Drosophila melanogaster RhoGAP92B Rho GTPase-activating protein 92B [Q9VDS5]

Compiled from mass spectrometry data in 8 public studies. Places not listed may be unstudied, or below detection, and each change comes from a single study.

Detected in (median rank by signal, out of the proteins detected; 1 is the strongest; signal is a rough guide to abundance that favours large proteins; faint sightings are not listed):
  S2R+ cells | rank 790 of 4200 (1 study)
  preblastoderm embryo extract | rank 1400 of 2500 (1 study)
  midgut | rank 1500 of 2400 (1 study)
  prepupa | rank 2600 of 6900 (1 study)
  larva | rank 2300 of 5000 (1 study)
  testis | rank 3000 of 5700 (1 study)
  head | rank 3400 of 5800 (2 studies, 3200 to 3600)

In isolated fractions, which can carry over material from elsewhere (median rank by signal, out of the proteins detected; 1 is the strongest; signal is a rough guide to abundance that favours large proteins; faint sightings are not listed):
  L2-4 cells, chromatin | rank 520 of 3400 (1 study)
  L2-4 cells, soluble nuclear extract | rank 780 of 3800 (1 study)
  L2-4 cells, cytoplasm | rank 920 of 3300 (1 study)